**Chlorocebus sabaeus RRAS RAS related**

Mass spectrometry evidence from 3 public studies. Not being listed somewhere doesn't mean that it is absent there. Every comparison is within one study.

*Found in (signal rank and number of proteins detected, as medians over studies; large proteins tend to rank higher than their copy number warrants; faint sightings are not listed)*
- COS-7 cells	no. 1300 of 7900 (1 study)
- Vero E6 cells (Chlorocebus sabaeus with Severe acute respiratory syndrome coronavirus 2)	no. 2200 of 5300 (2 studies, 1700 to 2800)
- Vero E6 cells	no. 2800 of 6100 (1 study)